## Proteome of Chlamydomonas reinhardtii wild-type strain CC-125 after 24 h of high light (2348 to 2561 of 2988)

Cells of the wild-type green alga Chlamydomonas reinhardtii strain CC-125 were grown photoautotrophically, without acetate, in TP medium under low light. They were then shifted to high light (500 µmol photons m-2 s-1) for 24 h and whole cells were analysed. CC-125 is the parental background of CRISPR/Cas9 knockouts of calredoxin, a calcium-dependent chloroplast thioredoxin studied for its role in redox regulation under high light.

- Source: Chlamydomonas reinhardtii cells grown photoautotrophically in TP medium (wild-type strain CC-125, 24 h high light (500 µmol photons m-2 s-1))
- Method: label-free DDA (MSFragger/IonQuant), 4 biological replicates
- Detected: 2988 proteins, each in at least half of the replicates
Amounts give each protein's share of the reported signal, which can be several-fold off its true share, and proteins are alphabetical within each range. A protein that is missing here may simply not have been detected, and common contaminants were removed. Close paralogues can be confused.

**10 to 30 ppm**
Alcohol dehydrogenase___(1 of 3) 1.1.1.2 (ADH7); ABC1/COQ8 ser/thr kinase___(1 of 1) PTHR10566//PTHR10566:SF41 - CHAPERONE-ACTIVITY OF BC1 COMPLEX CABC1 -RELATED // SUBFAMILY NOT NAMED (AKC1); Amidase___(1 of 2) 3.5.1.4 - Amidase / Acylase (AMI2); Beta4-Adaptin___(1 of 1) KOG1061 - Vesicle coat complex AP-1/AP-2/AP-4, beta subunit (AP4B4); CCR4-associated factor___(1 of 1) K12581 - CCR4-NOT transcription complex subunit 7/8 (CNOT7_8, CAF1, POP2) (CAF1); Chloroplast SRP43/CAO subunit of signal recognition particle___(1 of 1) K17662 - cytochrome b pre-mRNA-processing protein 3 (CBP3, UQCC) (CBP3); Cysteine endopeptidase___(1 of 1) PTHR12411:SF372 - PROTEIN TAG-329 (CEP5); Cilia- and flagella-associated protein 45 (CFAP45); Conserved in the Green Lineage (CGL146); Conserved in the Green Lineage___(1 of 1) PF12646 - Domain of unknown function (DUF3783) (DUF3783) (CGL36); Conserved in the Green Lineage___(1 of 1) PTHR34041//PTHR34041:SF3 - FAMILY NOT NAMED // PHOTOSYSTEM II D1 PRECURSOR PROCESSING PROTEIN PSB27-H2, CHLOROPLASTIC (CGL54); Conserved in the Green Lineage and Diatoms (CGLD26).
Magnesium chelatase subunit H___(1 of 1) PTHR23304//PTHR23304:SF109 - SPOT2-RELATED // SUBFAMILY NOT NAMED (CHLH2); tocopherol cyclase___(1 of 1) 5.5.1.24 - Tocopherol cyclase (CHLRE_01g013801v5); unknown protein// (CHLRE_01g021350v5); unknown protein// (CHLRE_01g024150v5); NADH:ubiquinone oxidoreductase intermediate-associated protein 30 domain-containing protein (CHLRE_01g027850v5); unknown protein// (CHLRE_01g028101v5); (1 of 1) 3.1.3.57 - Inositol-1,4-bisphosphate 1-phosphatase / Inositol polyphosphate 1-phosphatase (CHLRE_01g030250v5); (1 of 1) K15172 - transcription elongation factor SPT5 (SUPT5H, SPT5) (CHLRE_01g031050v5); unknown protein// (CHLRE_01g034380v5); (1 of 1) PTHR31204:SF1 - TRANSMEMBRANE PROTEIN 97 (CHLRE_01g050000v5); unknown protein// (CHLRE_01g054700v5); transportin-3 family protein___(1 of 1) K15436 - transportin-3 (TRPO3, MTR10) (CHLRE_02g097250v5).
(1 of 1) PTHR22847//PTHR22847:SF358 - WD40 REPEAT PROTEIN // SUBFAMILY NOT NAMED (CHLRE_02g102450v5); unknown protein// (CHLRE_02g107950v5); unknown protein// (CHLRE_02g113950v5); unknown protein// (CHLRE_02g118750v5); (1 of 5) 3.2.1.23 - Beta-galactosidase / Lactase (CHLRE_02g119700v5); unknown protein// (CHLRE_02g142650v5); unknown protein// (CHLRE_03g145867v5); Sphinganine-1-phosphate aldolase/lyase___(1 of 1) 4.1.2.27 - Sphinganine-1-phosphate aldolase / Sphingosine-1-phosphate lyase (CHLRE_03g155051v5); (1 of 1) PTHR11035//PTHR11035:SF3 - PTPLA DOMAIN PROTEIN // VERY-LONG-CHAIN (3R)-3-HYDROXYACYL-[ACYL-CARRIER PROTEIN] DEHYDRATASE HPO-8 (CHLRE_03g167924v5); Exopolyphosphatase___(1 of 2) K03787 - 5'-nucleotidase (surE) (CHLRE_03g171600v5); (1 of 9) PTHR23315 - BETA CATENIN-RELATED ARMADILLO REPEAT-CONTAINING (CHLRE_03g180151v5); unknown protein// (CHLRE_03g190400v5).
(1 of 1) K14399 - polyribonucleotide 5'-hydroxyl-kinase (CLP1, HERB) (CHLRE_03g194800v5); Mitochondrial carrier protein (CHLRE_03g200543v5); unknown protein// (CHLRE_03g201750v5); (1 of 8) PTHR12231 - CTX-RELATED TYPE I TRANSMEMBRANE PROTEIN (CHLRE_04g217910v5); (1 of 1) K11886 - proteasome component ECM29 (ECM29) (CHLRE_04g217935v5); (1 of 1) PTHR13138//PTHR13138:SF3 - PROTEIN LIN1 // CD2 ANTIGEN CYTOPLASMIC TAIL-BINDING PROTEIN 2 (CHLRE_04g221350v5); (1 of 2) 3.6.3.17 - Monosaccharide-transporting ATPase (CHLRE_04g224500v5); (1 of 1) 2.1.1.98 - Diphthine synthase (CHLRE_05g233300v5); (1 of 546) 2.7.11.1 - Non-specific serine/threonine protein kinase / Threonine-specific protein kinase (CHLRE_05g235550v5); unknown protein// (CHLRE_05g235950v5); (1 of 1) PTHR22850:SF85 - WD-40 REPEAT-CONTAINING PROTEIN MSI4-RELATED (CHLRE_06g268450v5); (1 of 1) PTHR21551 - TOPOISOMERASE II-ASSOCIATED PROTEIN PAT1 (CHLRE_06g278203v5).
EF-hand domain-containing protein (CHLRE_06g283634v5); (1 of 2) PF13516 - Leucine Rich repeat (LRR_6) (CHLRE_06g291850v5); unknown protein// (CHLRE_06g295500v5); (1 of 17) PTHR13244 - ZINC FINGER MYND DOMAIN CONTAINING PROTEIN 10 (CHLRE_06g298600v5); unknown protein// (CHLRE_06g302850v5); Negatively light-regulated protein (CHLRE_06g307200v5); (1 of 1) PTHR15495//PTHR15495:SF17 - NEGATIVE REGULATOR OF VESICLE FORMATION-RELATED // SUBFAMILY NOT NAMED (CHLRE_07g313550v5); unknown protein// (CHLRE_07g320600v5); (1 of 19) PTHR31251:SF1 - SQUAMOSA PROMOTER-BINDING-LIKE PROTEIN 10-RELATED (CHLRE_07g325738v5); (1 of 1) 3.5.2.9 - 5-oxoprolinase (ATP-hydrolyzing) / Pyroglutamase (ATP-hydrolyzing) (CHLRE_07g325748v5); unknown protein// (CHLRE_07g326100v5); (1 of 1) K18170 - complex III assembly factor LYRM7 (LYRM7, MZM1) (CHLRE_07g332150v5).
(1 of 4) 2.7.1.39 - Homoserine kinase (CHLRE_07g334350v5); (1 of 4) PF04073 - Aminoacyl-tRNA editing domain (tRNA_edit) (CHLRE_07g338250v5); unknown protein// (CHLRE_07g341100v5); (1 of 1) K14555 - U3 small nucleolar RNA-associated protein 13 (UTP13, TBL3) (CHLRE_07g344050v5); unknown protein// (CHLRE_07g353700v5); (1 of 5) 2.7.9.4 - Alpha-glucan, water dikinase / Starch-related R1 protein (CHLRE_08g363874v5); (1 of 1) K14838 - nucleolar protein 15 (NOP15) (CHLRE_08g368500v5); (1 of 1) PTHR19211:SF48 - ABC TRANSPORTER F FAMILY MEMBER 2-RELATED (CHLRE_08g372250v5); unknown protein// (CHLRE_08g378750v5); (1 of 1) PF00628//PF15613//PF15614 - PHD-finger (PHD) // WSTF, HB1, Itc1p, MBD9 motif 2 (WHIM2) // WSTF, HB1, Itc1p, MBD9 motif 3 (WHIM3) (CHLRE_08g380151v5); (1 of 1) 1.2.1.79 - Succinate-semialdehyde dehydrogenase (NADP(+)) (CHLRE_08g381702v5); (1 of 2) K01408 - insulysin (IDE, ide) (CHLRE_09g386113v5).
unknown protein// (CHLRE_09g386949v5); (1 of 2) PF00076//PF04564 - RNA recognition motif. (a.k.a. RRM, RBD, or RNP domain) (RRM_1) // U-box domain (U-box) (CHLRE_09g389450v5); (1 of 4) PTHR16255:SF4 - SPORULATION PROTEIN RMD8 (CHLRE_09g394917v5); (1 of 5) 1.13.11.75 - All-trans-8'-apo-beta-carotenal 15,15'-oxygenase / 8'-apo-beta-carotenal 15,15'-oxygenase (CHLRE_09g395362v5); unknown protein// (CHLRE_09g396438v5); (1 of 1) PTHR21347//PTHR21347:SF0 - CLEFT LIP AND PALATE ASSOCIATED TRANSMEMBRANE PROTEIN-RELATED // CLEFT LIP AND PALATE TRANSMEMBRANE PROTEIN 1 (CHLRE_09g397900v5); Splicing factor Cactin (CHLRE_09g398650v5); unknown protein// (CHLRE_09g400627v5); unknown protein// (CHLRE_09g401350v5); (1 of 1) K11292 - transcription elongation factor SPT6 (SUPT6H, SPT6) (CHLRE_09g403182v5); Sin3 complex component___(1 of 1) K14324 - histone deacetylase complex subunit SAP18 (SAP18) (CHLRE_09g404400v5); Pre-mRNA processing factor 3-like protein___(1 of 1) K12843 - U4/U6 small nuclear ribonucleoprotein PRP3 (PRPF3, PRP3) (CHLRE_09g416000v5).
unknown protein// (CHLRE_10g421300v5); (1 of 1) K14301 - nuclear pore complex protein Nup107 (NUP107, NUP84) (CHLRE_10g425700v5); (1 of 1) PTHR31423//PTHR31423:SF3 - FAMILY NOT NAMED // PROLYL-TRNA SYNTHETASE ASSOCIATED DOMAIN-CONTAINING PROTEIN 1-RELATED (CHLRE_10g425950v5); Pre-mRNA splicing factor___(1 of 1) K12870 - pre-mRNA-splicing factor ISY1 (ISY1) (CHLRE_10g427150v5); (1 of 55) 2.7.12.1 - Dual-specificity kinase (CHLRE_10g431950v5); (1 of 1) PTHR12161:SF5 - PROTEIN ISTR-1, ISOFORM A (CHLRE_10g435400v5); (1 of 1) PTHR11649:SF62 - PROTEIN SEY1 HOMOLOG (CHLRE_10g439600v5); (1 of 1) K12873 - bud site selection protein 31 (BUD31, G10) (CHLRE_10g442400v5); Uncharacterized protein (CHLRE_10g443350v5); Exonuclease-Endonuclease-Phosphatase superfamily protein___(1 of 1) K18764 - nocturnin (CHLRE_10g448950v5); (1 of 1) PF00168//PF16016 - C2 domain (C2) // Domain of unknown function (DUF4782) (DUF4782) (CHLRE_10g450850v5); (1 of 1) PF05664 - Plant family of unknown function (DUF810) (DUF810) (CHLRE_11g467500v5).
(1 of 5) KOG2551 - Phospholipase/carboxyhydrolase (CHLRE_11g467682v5); (1 of 19) PF00686 - Starch binding domain (CBM_20) (CHLRE_11g467712v5); TMEM205-like domain-containing protein (CHLRE_11g477500v5); (1 of 1) K07200 - 5'-AMP-activated protein kinase, regulatory gamma subunit (PRKAG) (CHLRE_12g484350v5); unknown protein// (CHLRE_12g490650v5); Importin N-terminal domain-containing protein (CHLRE_12g490850v5); unknown protein// (CHLRE_12g497900v5); (1 of 2) PF05542 - Protein of unknown function (DUF760) (DUF760) (CHLRE_12g510000v5); (1 of 1) K15448 - multifunctional methyltransferase subunit TRM112 (TRM112, TRMT112) (CHLRE_12g512550v5); Pre-mRNA splicing factor___(1 of 1) K12829 - splicing factor 3B subunit 2 (SF3B2, SAP145, CUS1) (CHLRE_12g514450v5); (1 of 2) PF08801 - Nup133 N terminal like (Nucleoporin_N) (CHLRE_12g521750v5); Rubisco LSMT substrate-binding domain-containing protein (CHLRE_12g524500v5).
Putative ribosomal RNA methyltransferase___(1 of 1) 2.1.1.167 - 27S pre-rRNA (guanosine(2922)-2'-O)-methyltransferase (CHLRE_12g529500v5); Adenosine/AMP deaminase___(1 of 1) 3.5.4.6 - AMP deaminase / Myoadenylate deaminase (CHLRE_12g531700v5); unknown protein// (CHLRE_12g535350v5); (1 of 1) K13519 - lysophospholipid acyltransferase (LPT1, ALE1) (CHLRE_12g537641v5); (1 of 1) PTHR10799//PTHR10799:SF677 - SWI/SNF-RELATED MATRIX-ASSOCIATED ACTIN-DEPENDENT REGULATOR OF CHROMATIN SUBFAMILY-RELATED // SUBFAMILY NOT NAMED (CHLRE_12g537671v5); (1 of 3) 3.1.3.76//3.3.2.10 - Lipid-phosphate phosphatase / Soluble epoxide hydrolase // Soluble epoxide hydrolase / Trans-stilbene oxide hydrolase (CHLRE_12g540550v5); (1 of 1) PTHR16127//PTHR16127:SF13 - TAXILIN // PROTEIN T22C1.6 (CHLRE_12g546300v5); unknown protein// (CHLRE_12g547050v5); (1 of 13) 3.6.3.25 - Sulfate-transporting ATPase (CHLRE_12g547300v5); (1 of 4) KOG2944 - Glyoxalase (CHLRE_12g547400v5); Queuine tRNA-ribosyltransferase___(1 of 1) K00773 - queuine tRNA-ribosyltransferase (CHLRE_12g558400v5); Purine 5'-nucleotidase___(1 of 1) PTHR12103//PTHR12103:SF15 - CYTOSOLIC PURINE 5-NUCLEOTIDASE-RELATED // PROTEIN Y71H10B.1, ISOFORM C (CHLRE_13g573150v5).
(1 of 1) KOG0057 - Mitochondrial Fe/S cluster exporter, ABC superfamily (CHLRE_13g604150v5); Uncharacterized protein (CHLRE_16g656650v5); (1 of 1) PTHR12106 - SORTILIN RELATED (CHLRE_16g662250v5); unknown protein// (CHLRE_16g665200v5); (1 of 1) K03650 - tRNA modification GTPase (CHLRE_16g681238v5); Galactose oxidase (CHLRE_16g685500v5); (1 of 1) K11339 - mortality factor 4-like protein 1 (MORF4L1, MRG15, EAF3) (CHLRE_16g692400v5); (1 of 4) PF13911 - AhpC/TSA antioxidant enzyme (AhpC-TSA_2) (CHLRE_17g697050v5); Aldo/keto reductase___(1 of 2) PTHR11732:SF255 - ARYL-ALCOHOL DEHYDROGENASE YPL088W-RELATED (CHLRE_17g699900v5); (1 of 2) PTHR10903:SF47 - TRANSLOCASE OF CHLOROPLAST 120, CHLOROPLASTIC-RELATED (CHLRE_17g707500v5); (1 of 4) 3.1.1.23 - Acylglycerol lipase / Monoacylglycerol lipase (CHLRE_17g718600v5); (1 of 3) PTHR23003 - RNA RECOGNITION MOTIF RRM DOMAIN CONTAINING PROTEIN (CHLRE_17g725301v5).
(1 of 546) 2.7.11.1 - Non-specific serine/threonine protein kinase / Threonine-specific protein kinase (CHLRE_17g737350v5); Uncharacterized protein (CHLRE_17g744997v5); (1 of 1) K14794 - ribosomal RNA-processing protein 12 (RRP12) (CHLRE_19g751197v5); Pantothenate kinase___(1 of 1) 2.7.1.33 - Pantothenate kinase / Pantothenic acid kinase (COA1); Component of oligomeric golgi complex___(1 of 1) PTHR31658:SF0 - CONSERVED OLIGOMERIC GOLGI COMPLEX SUBUNIT 1 (COG1); Component of oligomeric golgi complex___(1 of 1) PTHR13302 - CONSERVED OLIGOMERIC GOLGI COMPLEX COMPONENT 3 (COG3); Cytochrome c oxidase assembly protein (COX23); Conserved in the Plant Lineage___(1 of 1) PTHR14241:SF10 - VON WILLEBRAND FACTOR A DOMAIN-CONTAINING PROTEIN DDB_G0292188 (CPL24); Conserved in the Plant Lineage and Diatoms___(1 of 1) K05275 - pyridoxine 4-dehydrogenase (E1.1.1.65) (CPLD3); Cre03.g152850.t1.2; (1 of 1) K06443 - lycopene beta-cyclase (lcyB, crtL1, crtY) (Cre08.g358538.t1.1); (1 of 1) K00953 - FAD synthetase (FLAD1) (Cre13.g592500.t1.1).
Carbohydrate sulfotransferase-related 3___(1 of 3) K08106 - N-acetylgalactosamine 4-sulfate 6-O-sulfotransferase (CHST15) (CSR3); Cytochrome P450, CYP197 superfamily___(1 of 16) 1.14.14.1 - Unspecific monooxygenase / Xenobiotic monooxygenase (CYP771A1); Cytoplasmic dynein 2 light intermediate chain 1 (D1BLIC); Outer Arm Dynein Docking Complex 1 (DCC1); Deg protease___(1 of 2) PTHR22939//PTHR22939:SF99 - SERINE PROTEASE FAMILY S1C HTRA-RELATED // PROTEASE DO-LIKE 8, CHLOROPLASTIC (DEG8); DnaJ-like protein___(1 of 2) K09531 - DnaJ homolog subfamily C member 11 (DNAJC11) (DNJ23); Deoxyhypusine hydroxylase/monooxygenase___(1 of 1) 1.14.99.29 - Deoxyhypusine monooxygenase / DOHH (DOH1); dihydropicolinate (DAP) reductase___(1 of 2) 1.17.1.8 - 4-hydroxy-tetrahydrodipicolinate reductase / Dihydrodipicolinate reductase (DPR1); eIF-2B delta subunit___(1 of 1) K03680 - translation initiation factor eIF-2B subunit delta (EIF2B4) (EIF2BD); ERD4-related membrane protein___(1 of 1) 1.7.2.1 (ERM3); Electron transfer flavoprotein alpha subunit___(1 of 1) 1.3.1.95 - Acryloyl-CoA reductase (NADH) (ETF1); Flagellar Associated Protein 180___(1 of 2) K00942 - guanylate kinase (E2.7.4.8, gmk) (FAP180).
Flagellar Associated Protein 203___(1 of 1) PTHR31516:SF11 - PROTEIN H13N06.7-RELATED (FAP203); Ankyrin Repeat Flagellar Associated Protein 269___(1 of 1) PTHR24193:SF61 - ANKYRIN REPEAT DOMAIN-CONTAINING PROTEIN 66 (FAP269); Flagellar Associated Protein 270___(1 of 3) PTHR24193//PTHR24193:SF87 - ANKYRIN REPEAT PROTEIN // SUBFAMILY NOT NAMED (FAP270); Flagellar Associated Protein 272 similar to calmodulin___(1 of 1) PTHR23050//PTHR23050:SF190 - CALCIUM BINDING PROTEIN // SUBFAMILY NOT NAMED (FAP272); Flagellar Associated Protein 71 (FAP71); FtsH-like ATPase___(1 of 1) PTHR23076//PTHR23076:SF61 - METALLOPROTEASE M41 FTSH // SUBFAMILY NOT NAMED (FHL1); Peptidyl-prolyl cis-trans isomerase, FKBP-type___(1 of 1) PTHR10516//PTHR10516:SF305 - PEPTIDYL-PROLYL CIS-TRANS ISOMERASE // SUBFAMILY NOT NAMED (FKB15-2); Putative fructokinase___(1 of 1) 2.7.1.45 - 2-dehydro-3-deoxygluconokinase / KDG kinase (FRK1); Putative GTP cyclohydrolase___(1 of 1) K14652 - 3,4-dihydroxy 2-butanone 4-phosphate synthase / GTP cyclohydrolase II (ribBA) (GCH3); Glucosidase 1___(1 of 1) 3.2.1.106 - Mannosyl-oligosaccharide glucosidase / Processing A-glucosidase I (GLC1); DEAD-box RNA helicase___(1 of 1) PTHR24031//PTHR24031:SF219 - RNA HELICASE // ATP-DEPENDENT RNA HELICASE DDX5-RELATED (HEL6); ATP-dependent subunit of the HslUV protease___(1 of 2) K03667 - ATP-dependent HslUV protease ATP-binding subunit HslU (hslU) (HSLU1).
Heat shock protein 22E___(1 of 4) PTHR11527//PTHR11527:SF128 - SMALL HEAT-SHOCK PROTEIN HSP20 FAMILY // SUBFAMILY NOT NAMED (HSP22E); Isopentenyl-diphosphate delta-isomerase___(1 of 1) K01823 - isopentenyl-diphosphate delta-isomerase (idi, IDI) (IDI1); Intraflagellar Transport Protein 121___(1 of 1) PTHR16517//PTHR16517:SF1 - TUBBY-RELATED // WD REPEAT-CONTAINING PROTEIN 35 (IFT121); Intraflagellar transport protein 74 (IFT74); Kinesin motor protein___(1 of 32) 3.6.4.4 - Plus-end-directed kinesin ATPase / Kinesin (KIN1-1); Minichromosome maintenance protein___(1 of 1) K02540 - DNA replication licensing factor MCM2 (MCM2) (MCM2); Minichromosome maintenance protein___(1 of 1) K02210 - DNA replication licensing factor MCM7 (MCM7, CDC47) (MCM7); NADP malic enzyme___(1 of 5) 1.1.1.40 (MME2); Mitochondrial processing peptidase alpha subunit___(1 of 1) PTHR11851//PTHR11851:SF132 - METALLOPROTEASE // SUBFAMILY NOT NAMED (MPPA1); OctotricoPeptide Repeat Protein (OPR3); OctotricoPeptide Repeat Protein___(1 of 85) PTHR21228 - FAST LEU-RICH DOMAIN-CONTAINING (OPR46); Phycocyanobilin ferredoxin oxidoreductase-like protein___(1 of 1) 1.3.7.5 - Phycocyanobilin:ferredoxin oxidoreductase (PCYA1).
Protein disulfide isomerase___(1 of 4) K09584 - protein disulfide-isomerase A6 (PDIA6, TXNDC7) (PDI6); Proline dehydrogenase___(1 of 2) 1.5.5.2 - Proline dehydrogenase (PDY1); Pherophorin-chlamydomonas homolog 23___(1 of 70) PF12499 - Pherophorin (DUF3707) (PHC23); Plastid lipid associated protein___(1 of 16) PF04755 - PAP_fibrillin (PAP_fibrillin) (PLAP3); Plastid lipid associated protein___(1 of 16) PF04755 - PAP_fibrillin (PAP_fibrillin) (PLAP4); PentratricoPeptide Repeat protein___(1 of 5) PF13812 - Pentatricopeptide repeat domain (PPR_3) (PPR7); Protein arginine N-methyltransferase___(1 of 1) K11436 - protein arginine N-methyltransferase 3 (PRMT3); Splicing factor, component of the U4/U6-U5 snRNP complex___(1 of 1) PTHR11246//PTHR11246:SF1 - PRE-MRNA SPLICING FACTOR // PRE-MRNA-PROCESSING FACTOR 6 (PRP6); Chloroplast tscA maturation factor___(1 of 1) PTHR14360//PTHR14360:SF1 - UNCHARACTERIZED // PROTEIN FMP32, MITOCHONDRIAL (RAT1); Similar to RuBisCO activase___(1 of 2) KOG0651 - 26S proteasome regulatory complex, ATPase RPT4 (RCA2); ER retention protein___(1 of 1) PTHR10743 - PROTEIN RER1 (RER1); diaminohydroxyphosphoribosylaminopyrimidine deaminase___(1 of 1) PTHR11079//PTHR11079:SF76 - CYTOSINE DEAMINASE // SUBFAMILY NOT NAMED (RFD2).
Rrp42-like exosome component___(1 of 1) K12586 - exosome complex component RRP43 (RRP43, EXOSC8, OIP2) (RRP43); Radial Spoke Protein 11___(1 of 2) PF02197 - Regulatory subunit of type II PKA R-subunit (RIIa) (RSP11); Flagellar radial spoke protein 4 (RSP4); Radial Spoke Protein 5___(1 of 4) 1.1.1.65 - Pyridoxine 4-dehydrogenase / Pyridoxine dehydrogenase (RSP5); Flagellar radial spoke protein 6 (RSP6); Possible serine acetyltransferase or galactoside O-acetyltransferase___(1 of 1) 2.3.1.79 - Maltose O-acetyltransferase (SAT3); Starch Branching Enzyme___(1 of 3) 2.4.1.18 - 1,4-alpha-glucan branching enzyme / Glycogen branching enzyme (SBE1); regulator of COP-II vesicle coat___(1 of 1) PTHR23284 - PROLACTIN REGULATORY ELEMENT BINDING PROTEIN (SEC12); Qb-SNARE protein, Sec20-family___(1 of 1) K08497 - protein transport protein SEC20 (SEC20) (SEC20); Cytochrome c oxidase assembly protein, Surfeit 1-like protein___(1 of 1) K14998 - surfeit locus 1 family protein (SURF1, SHY1) (SHY1); Small nuclear ribonucleoprotein SmF___(1 of 1) K11098 - small nuclear ribonucleoprotein F (SNRPF, SMF) (SMPF); Dual-Specificity Tyrosine-Regulated Protein Kinase involved in starch degradation___(1 of 2) PTHR24058:SF23 - SERINE/THREONINE KINASE-RELATED (STD1).
Surfeit 6-like protein___(1 of 1) PTHR14369//PTHR14369:SF0 - SURFEIT LOCUS PROTEIN 6 // SURFEIT LOCUS PROTEIN 6 (SUR6); Early endosomal Qc-SNARE protein, Syx6/Tlg1/Syntaxin 6-family (Qc.III.b)___(1 of 1) K08498 - syntaxin 6 (STX6) (SYP6); Thymidine kinase___(1 of 1) PTHR11652:SF1 - 28S RIBOSOMAL PROTEIN S12, MITOCHONDRIAL (THK3); Presequence translocase-associated protein import motor subunit___(1 of 1) K09539 - DnaJ homolog subfamily C member 19 (DNAJC19) (TIM14); Mitochondrial inner membrane translocase___(1 of 1) PTHR12210:SF3 - MITOCHONDRIAL IMPORT INNER MEMBRANE TRANSLOCASE SUBUNIT TIM50 (TIM50); Microtubule associated protein___(1 of 1) K16803 - cytoskeleton-associated protein 5 (CKAP5, XMAP215) (TOG1); Importin beta___(1 of 1) K18752 - transportin-1 (TNPO1) (TRN1); Subunit of Retromer complex___(1 of 2) K17917 - sorting nexin-1/2 (SNX1_2) (VPS5A); MPBQ/MSBQ methyltransferase, chloroplastic___(1 of 1) 2.1.1.295 - 2-methyl-6-phytyl-1,4-hydroquinone methyltransferase / MPBQ/MSBQ methyltransferase (VTE3); Endosomal R-SNARE protein, Yky6-family (R.II)___(1 of 1) K08516 - synaptobrevin homolog YKT6 (YKT6) (YKT6).